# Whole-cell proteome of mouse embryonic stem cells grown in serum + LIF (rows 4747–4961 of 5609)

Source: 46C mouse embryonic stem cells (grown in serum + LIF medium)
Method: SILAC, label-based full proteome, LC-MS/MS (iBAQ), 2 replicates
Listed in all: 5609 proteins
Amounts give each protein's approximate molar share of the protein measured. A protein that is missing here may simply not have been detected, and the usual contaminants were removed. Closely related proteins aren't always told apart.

4747. Proline-rich AKT1 substrate 1 (Akt1s1); 2.7 ppm
4748. Fibronectin type-III domain-containing protein 3A (Fndc3a); 2.7 ppm
4749. Putative pre-mRNA-splicing factor ATP-dependent RNA helicase DHX32 (Dhx32); 2.7 ppm
4750. Cyclin-dependent kinase 2-associated protein 1 (Cdk2ap1/Cdk2ap2); 2.7 ppm, detected in 1 of 2
4751. TBC1 domain family member 25 (Tbc1d25); 2.7 ppm
4752. Dehydrodolichyl diphosphate synthase complex subunit Dhdds (Dhdds); 2.7 ppm
4753. Trophoblast glycoprotein-like (Tpbgl); 2.7 ppm
4754. Ankyrin repeat and SAM domain-containing protein 1A (Anks1a); 2.7 ppm
4755. TOM1-like protein 1 (Tom1l1); 2.7 ppm
4756. DNA polymerase subunit gamma-1 (Polg); 2.7 ppm
4757. PAN2-PAN3 deadenylation complex subunit Pan3 (Pan3); 2.7 ppm, detected in 1 of 2
4758. Protein NEDD1 (Nedd1); 2.7 ppm
4759. Helicase-like transcription factor (Hltf); 2.7 ppm
4760. Outer kinetochore KNL1 complex subunit KNL1 (Knl1); 2.7 ppm
4761. Receptor-type tyrosine-protein phosphatase F (Ptprf); 2.7 ppm
4762. Structure-specific endonuclease subunit MUS81 (Mus81); 2.7 ppm
4763. Cyclin-dependent kinase 10 (Cdk10); 2.7 ppm
4764. Rhophilin-2 (Rhpn2); 2.7 ppm
4765. Lysine-specific demethylase 4B (Kdm4b); 2.7 ppm
4766. Winged helix repair factor 1 (Whr1); 2.7 ppm
4767. Mitochondrial inner membrane m-AAA protease component paraplegin (Spg7); 2.7 ppm
4768. Sec1 family domain-containing protein 2 (Scfd2); 2.7 ppm
4769. Zinc finger MYM-type protein 3 (Zmym3); 2.7 ppm
4770. Actin-binding protein WASF1 (Wasf1); 2.7 ppm
4771. Microcephalin (Mcph1); 2.7 ppm
4772. Son of sevenless homolog 1 (Sos1); 2.6 ppm
4773. tRNA (guanine-N(7)-)-methyltransferase (Mettl1); 2.6 ppm
4774. Inverted formin-2 (Inf2); 2.6 ppm
4775. Alpha-1,6-mannosylglycoprotein 6-beta-N-acetylglucosaminyltransferase A (Mgat5/Ccdc126); 2.6 ppm
4776. Gamma-crystallin D (Crygd/Crygf/Cryge/…); 2.6 ppm
4777. Dystrobrevin beta (Dtnb); 2.6 ppm
4778. Deubiquitinase MYSM1 (Mysm1); 2.6 ppm
4779. Proton-coupled zinc antiporter SLC30A1 (Slc30a1); 2.6 ppm
4780. TGF-beta-activated kinase 1 and MAP3K7-binding protein 2 (Tab2); 2.6 ppm
4781. SH3 and PX domain-containing protein 2B (Sh3pxd2b); 2.6 ppm
4782. Cytoplasmic tRNA 2-thiolation protein 1 (Ctu1); 2.6 ppm
4783. GPI-anchor transamidase (Pigk); 2.6 ppm
4784. MAP3K12-binding inhibitory protein 1 (Mbip); 2.6 ppm
4785. AP-4 complex subunit mu-1 (Ap4m1); 2.6 ppm
4786. DNA repair endonuclease XPF (Ercc4); 2.6 ppm
4787. Treslin (Ticrr); 2.6 ppm
4788. SUN domain-containing protein 2 (Sun2); 2.6 ppm
4789. 1-phosphatidylinositol 3-phosphate 5-kinase (Pikfyve); 2.6 ppm
4790. Ubiquitin carboxyl-terminal hydrolase 26 (Usp26); 2.6 ppm
4791. GATA-type zinc finger protein 1 (Zglp1); 2.6 ppm
4792. Conserved oligomeric Golgi complex subunit 1 (Cog1); 2.6 ppm
4793. Serine/threonine-protein kinase STK11 (Stk11); 2.6 ppm
4794. CDK5 regulatory subunit-associated protein 2 (Cdk5rap2); 2.6 ppm
4795. Ras-related protein Rab-12 (Rab12); 2.6 ppm
4796. Long-chain fatty acid transport protein 1 (Slc27a1); 2.6 ppm
4797. Cullin-7 (Cul7); 2.6 ppm
4798. BRCA1-A complex subunit RAP80 (Uimc1); 2.6 ppm
4799. Intron Large complex component GCFC2 (Gcfc2); 2.6 ppm
4800. MIT domain-containing protein 1 (Mitd1); 2.5 ppm
4801. WD repeat and FYVE domain-containing protein 1 (Wdfy1); 2.5 ppm
4802. Receptor-interacting serine/threonine-protein kinase 4 (Ripk4); 2.5 ppm
4803. Ras-related protein Rap-2a (Rap2a); 2.5 ppm
4804. Probable leucine--tRNA ligase, mitochondrial (Lars2); 2.5 ppm
4805. Cohesin subunit SA-2 (Stag2); 2.5 ppm
4806. Merlin (Nf2); 2.5 ppm
4807. PAS domain-containing serine/threonine-protein kinase (Pask); 2.5 ppm
4808. Glycogenin-1 (Gyg1); 2.5 ppm
4809. Rab-like protein 2A (Rabl2); 2.5 ppm
4810. Tripartite motif-containing protein 26 (Trim26); 2.5 ppm
4811. WD repeat-containing protein 41 (Wdr41); 2.5 ppm
4812. Intermembrane lipid transfer protein VPS13A (Vps13a); 2.5 ppm
4813. Coxsackievirus and adenovirus receptor homolog (Cxadr); 2.5 ppm
4814. Ankyrin repeat and SOCS box protein 6 (Asb6); 2.5 ppm
4815. Chromodomain-helicase-DNA-binding protein 6 (Chd6); 2.5 ppm
4816. Islet cell autoantigen 1 (Ica1); 2.5 ppm
4817. Zinc finger X-chromosomal protein (Zfx); 2.5 ppm
4818. ETS-related transcription factor Elf-2 (Elf2); 2.5 ppm
4819. Kinesin-like protein KIF14 (Kif14); 2.5 ppm
4820. Serine-protein kinase ATM (Atm); 2.5 ppm
4821. NUAK family SNF1-like kinase 2 (Nuak2); 2.5 ppm
4822. FYVE, RhoGEF and PH domain-containing protein 4 (Fgd4); 2.5 ppm
4823. Nuclear factor related to kappa-B-binding protein (Nfrkb); 2.5 ppm
4824. N-lysine methyltransferase KMT5A (Kmt5a); 2.5 ppm
4825. Probable proline--tRNA ligase, mitochondrial (Pars2); 2.5 ppm
4826. Mitochondrial ribonuclease P catalytic subunit (Prorp); 2.5 ppm
4827. Rhomboid domain-containing protein 3 (Rhbdd3); 2.5 ppm
4828. Protein Shroom2 (Shroom2); 2.5 ppm
4829. Ubiquitin carboxyl-terminal hydrolase 34 (Usp34); 2.5 ppm
4830. Conserved oligomeric Golgi complex subunit 3 (Cog3); 2.5 ppm
4831. Phosphatidylinositol 4,5-bisphosphate 3-kinase catalytic subunit beta isoform (Pik3cb); 2.5 ppm
4832. DENN domain-containing protein 4C (Dennd4c); 2.5 ppm
4833. Myelin protein zero-like protein 2 (Mpzl2); 2.5 ppm, detected in 1 of 2
4834. Methylglutaconyl-CoA hydratase, mitochondrial (Auh); 2.5 ppm
4835. Prolow-density lipoprotein receptor-related protein 1 (Lrp1); 2.5 ppm
4836. Protein zyg-11 homolog B (Zyg11b); 2.5 ppm
4837. Calcium/calmodulin-dependent protein kinase type II subunit beta (Camk2b); 2.5 ppm
4838. Heat shock factor protein 2 (Hsf2); 2.5 ppm
4839. Zinc finger protein 24 (Znf24); 2.4 ppm
4840. Glutathione hydrolase 1 proenzyme (Ggt1); 2.4 ppm
4841. Striatin-interacting protein 1 (Strip1); 2.4 ppm
4842. Phosphatidylinositol 3,4,5-trisphosphate 5-phosphatase 1 (Inpp5d); 2.4 ppm
4843. Rho GTPase-activating protein 35 (Arhgap35); 2.4 ppm
4844. Mitochondrial inner membrane protease subunit 2 (Immp2l); 2.4 ppm
4845. SH2B adapter protein 1 (Sh2b1); 2.4 ppm
4846. Trimeric intracellular cation channel type B (Tmem38b); 2.4 ppm
4847. E3 ubiquitin-protein ligase UBR3 (Ubr3); 2.4 ppm
4848. Apoptosis regulatory protein Siva (Siva1); 2.4 ppm
4849. Lipopolysaccharide-responsive and beige-like anchor protein (Lrba); 2.4 ppm
4850. Calpastatin (Cast); 2.4 ppm
4851. Ubiquitin carboxyl-terminal hydrolase 45 (Usp45); 2.4 ppm
4852. Inactive peptidyl-prolyl cis-trans isomerase FKBP6 (Fkbp6); 2.4 ppm
4853. Sorting nexin-8 (Snx8); 2.4 ppm
4854. Peroxisomal acyl-coenzyme A oxidase 3 (Acox3); 2.4 ppm
4855. DNA topoisomerase 3-alpha (Top3a); 2.4 ppm
4856. Transmembrane protein 135 (Tmem135); 2.4 ppm
4857. Aftiphilin (Aftph); 2.4 ppm
4858. Serine hydrolase BPHL (Bphl); 2.4 ppm
4859. AP-4 complex subunit epsilon-1 (Ap4e1); 2.4 ppm
4860. Ankyrin repeat and MYND domain-containing protein 2 (Ankmy2); 2.4 ppm
4861. Inositol 1,4,5-trisphosphate-gated calcium channel ITPR1 (Itpr1); 2.4 ppm
4862. Sorting nexin-9 (Snx9); 2.4 ppm
4863. Regulation of nuclear pre-mRNA domain-containing protein 2 (Rprd2); 2.4 ppm
4864. Choline transporter-like protein 1 (Slc44a1); 2.4 ppm
4865. LisH domain-containing protein ARMC9 (Armc9); 2.4 ppm
4866. SH3 domain-binding protein 4 (Sh3bp4); 2.4 ppm
4867. Lysophospholipase D GDPD1 (Gdpd1); 2.4 ppm
4868. KAT8 regulatory NSL complex subunit 1 (Kansl1); 2.4 ppm
4869. Copper homeostasis protein cutC homolog (Cutc); 2.4 ppm, detected in 1 of 2
4870. Protein KHNYN (Khnyn); 2.3 ppm
4871. DNA damage-binding protein 2 (Ddb2); 2.3 ppm
4872. Ferredoxin-2, mitochondrial (Fdx2); 2.3 ppm
4873. UBX domain-containing protein 2A (Ubxn2a); 2.3 ppm
4874. Heat shock 70 kDa protein 4L (Hspa4l); 2.3 ppm
4875. Leucine-rich repeat-containing G-protein coupled receptor 4 (Lgr4); 2.3 ppm
4876. Huntingtin-interacting protein 1-related protein (Hip1r); 2.3 ppm
4877. Microtubule-associated protein 9 (Map9); 2.3 ppm
4878. G patch domain-containing protein 1 (Gpatch1); 2.3 ppm
4879. DGAT1/2-independent enzyme synthesizing storage lipids (Tmem68); 2.3 ppm
4880. Serine/threonine-protein kinase ATR (Atr); 2.3 ppm
4881. Breast cancer type 2 susceptibility protein homolog (Brca2); 2.3 ppm
4882. Proline and serine-rich protein 1 (Proser1); 2.3 ppm
4883. E3 ubiquitin-protein ligase pellino homolog 1 (Peli1); 2.3 ppm
4884. Beta-1,3-galactosyltransferase 6 (B3galt6); 2.3 ppm
4885. Helicase ARIP4 (Rad54l2); 2.3 ppm
4886. Serine/threonine-protein kinase MRCK gamma (Cdc42bpg); 2.3 ppm
4887. DNA repair protein complementing XP-C cells homolog (Xpc); 2.2 ppm
4888. Liprin-beta-2 (Ppfibp2); 2.2 ppm
4889. Protein HIRA (Hira); 2.2 ppm
4890. Phosphorylase b kinase regulatory subunit beta (Phkb); 2.2 ppm
4891. L-xylulose reductase (Dcxr); 2.2 ppm
4892. rRNA N(6)-adenosine-methyltransferase ZCCHC4 (Zcchc4); 2.2 ppm
4893. Rhotekin-2 (Rtkn2); 2.2 ppm
4894. V-type proton ATPase 116 kDa subunit a 4 (Atp6v0a4); 2.2 ppm
4895. Rho GTPase-activating protein 11A (Arhgap11a); 2.2 ppm
4896. Acid sphingomyelinase-like phosphodiesterase 3b (Smpdl3b); 2.2 ppm
4897. Mitogen-activated protein kinase kinase kinase 20 (Map3k20); 2.2 ppm
4898. ERO1-like protein beta (Ero1b); 2.2 ppm
4899. Ubiquitin-conjugating enzyme E2 H (Ube2h); 2.2 ppm, detected in 1 of 2
4900. 5-oxoprolinase (Oplah); 2.2 ppm
4901. Protein PALS1 (Pals1); 2.2 ppm
4902. Nucleoporin NUP42 (Nup42); 2.2 ppm
4903. Lipolysis-stimulated lipoprotein receptor (Lsr); 2.2 ppm
4904. ATP-dependent translocase ABCB1 (Abcb1b); 2.2 ppm
4905. RAB6A-GEF complex partner protein 2 (Rgp1); 2.2 ppm
4906. HEAT repeat-containing protein 6 (Heatr6); 2.2 ppm
4907. Lipoma-preferred partner homolog (Lpp); 2.2 ppm
4908. Ectonucleotide pyrophosphatase/phosphodiesterase family member 3 (Enpp3); 2.2 ppm
4909. Kelch-like protein 25 (Klhl25); 2.2 ppm
4910. Zinc finger protein 609 (Znf609); 2.2 ppm
4911. Anoctamin-6 (Ano6); 2.2 ppm
4912. Protein bicaudal D homolog 2 (Bicd2); 2.2 ppm
4913. Transcription factor E3 (Tfe3); 2.2 ppm
4914. Zinc finger protein 516 (Znf516); 2.2 ppm
4915. Phenylalanine--tRNA ligase, mitochondrial (Fars2); 2.2 ppm
4916. FK506-binding protein-like (Fkbpl); 2.2 ppm
4917. Erythroid differentiation-related factor 1 (Edrf1); 2.2 ppm
4918. Meiosis 1 arrest protein (M1ap); 2.2 ppm
4919. Required for meiotic nuclear division protein 1 homolog (Rmnd1); 2.2 ppm
4920. Inhibitor of nuclear factor kappa-B kinase-interacting protein (Ikbip); 2.2 ppm
4921. Cyclin-dependent kinase 16 (Cdk16); 2.1 ppm
4922. 2-hydroxyacyl-CoA lyase 1 (Hacl1); 2.1 ppm
4923. Stonin-2 (Ston2); 2.1 ppm
4924. Coiled-coil domain-containing protein 92 (Ccdc92); 2.1 ppm
4925. Partitioning defective 3 homolog (Pard3); 2.1 ppm
4926. Zinc finger protein 148 (Znf148); 2.1 ppm
4927. Myoneurin (Mynn); 2.1 ppm
4928. Neurexin-1 (Nrxn1/Nrxn2); 2.1 ppm
4929. Kelch-like protein 7 (Klhl7); 2.1 ppm
4930. G patch domain-containing protein 8 (Gpatch8); 2.1 ppm
4931. Chloride channel CLIC-like protein 1 (Clcc1); 2.1 ppm
4932. Enhancer of polycomb homolog 2 (Epc2); 2.1 ppm
4933. TraB domain-containing protein (Trabd); 2.1 ppm
4934. Dipeptidyl peptidase 4 (Dpp4); 2.1 ppm
4935. Centromere protein K (Cenpk); 2.1 ppm
4936. Fatty-acid amide hydrolase 1 (Faah); 2.1 ppm
4937. 3-keto-steroid reductase/17-beta-hydroxysteroid dehydrogenase 7 (Hsd17b7); 2.1 ppm
4938. Ras GTPase-activating protein 4 (Rasa4); 2.1 ppm
4939. Calponin-1 (Cnn1); 2.1 ppm
4940. Sulfhydryl oxidase 2 (Qsox2); 2.1 ppm
4941. E3 ubiquitin-protein ligase DTX3L (Dtx3l); 2.1 ppm
4942. Cyclic AMP-dependent transcription factor ATF-6 beta (Atf6b); 2.1 ppm
4943. Kinesin-like protein KIFC3 (Kifc3); 2.1 ppm
4944. 2',3'-cyclic-nucleotide 3'-phosphodiesterase (Cnp); 2.1 ppm
4945. RUN and FYVE domain-containing protein 1 (Rufy1); 2.1 ppm
4946. Centrosomal protein POC5 (Poc5); 2 ppm
4947. Centromere protein T (Cenpt); 2 ppm
4948. Actin-related protein 6 (Actr6); 2 ppm
4949. Cytohesin-2 (Cyth2); 2 ppm
4950. GAS2-like protein 3 (Gas2l3); 2 ppm
4951. Hormone-sensitive lipase (Lipe); 2 ppm
4952. Mannosyl-oligosaccharide glucosidase (Mogs); 2 ppm
4953. Protein O-mannosyl-transferase 1 (Pomt1); 2 ppm, detected in 1 of 2
4954. Carboxy-terminal domain RNA polymerase II polypeptide A small phosphatase 1 (Ctdsp1); 2 ppm
4955. Transformation/transcription domain-associated protein (Trrap); 2 ppm
4956. Centrosomal protein of 135 kDa (Cep135); 2 ppm
4957. DNA repair and recombination protein RAD54B (Rad54b); 2 ppm
4958. Rapamycin-insensitive companion of mTOR (Rictor); 2 ppm
4959. Epithelial splicing regulatory protein 1 (Esrp1); 2 ppm
4960. Dihydropyrimidinase-related protein 5 (Dpysl5); 2 ppm
4961. Centrosomal protein of 120 kDa (Cep120); 2 ppm